**Bekka (Bka), Drosophila melanogaster**

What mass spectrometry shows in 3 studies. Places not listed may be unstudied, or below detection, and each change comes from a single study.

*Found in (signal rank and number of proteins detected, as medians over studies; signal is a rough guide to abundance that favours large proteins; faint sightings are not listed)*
larva: rank 3200 of 5000 (1 study)

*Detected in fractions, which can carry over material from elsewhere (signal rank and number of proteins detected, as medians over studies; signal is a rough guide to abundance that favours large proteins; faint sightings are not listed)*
embryo, nucleus: rank 1000 of 3600 (1 study)

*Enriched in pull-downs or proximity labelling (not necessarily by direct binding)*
formaldehyde crosslinked vs non-crosslinked — oligo-dT polyA+ RNA pull-downs from Drosophila S2 cells — 5.9x (n=3)